Cryptococcus neoformans CNAG_06849 Saccharopine dehydrogenase

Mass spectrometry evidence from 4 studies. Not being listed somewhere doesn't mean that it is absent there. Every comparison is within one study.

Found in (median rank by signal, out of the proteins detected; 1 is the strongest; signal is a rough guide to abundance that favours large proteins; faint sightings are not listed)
cultured cells; no. 370 of 2700 (3 studies, 230 to 500)

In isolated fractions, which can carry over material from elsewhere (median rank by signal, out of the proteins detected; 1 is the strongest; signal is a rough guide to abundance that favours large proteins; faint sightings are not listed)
cultured cells, cytoplasm; no. 210 of 820 (1 study)

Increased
Cryptococcus neoformans serotype A strains cultured in YPD broth; hypervirulent isolate UgCl422 vs reference strain KN99α: 1.7x (n=4)